ELF6 – Lysine-specific demethylase ELF6 in Arabidopsis thaliana [Q6BDA0]

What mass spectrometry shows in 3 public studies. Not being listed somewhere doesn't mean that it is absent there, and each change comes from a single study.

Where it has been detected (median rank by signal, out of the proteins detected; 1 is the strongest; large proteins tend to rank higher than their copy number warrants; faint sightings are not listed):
shoot  rank 2100 of 3100 (1 study)

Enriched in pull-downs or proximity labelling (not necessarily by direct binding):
biotin-labelled streptavidin pull-downs from transgenic Arabidopsis thaliana seedlings expressing nuclear TurboID-YFP | histone H2B-TurboID pull-down vs nuclear TurboID-YFP control | 7.6× (n=3)
GFP-trap pull-downs from nuclei of Arabidopsis thaliana shoot tissue | CHR4 pull-down vs YFP alone | quantified only in CHR4 bait (n=3)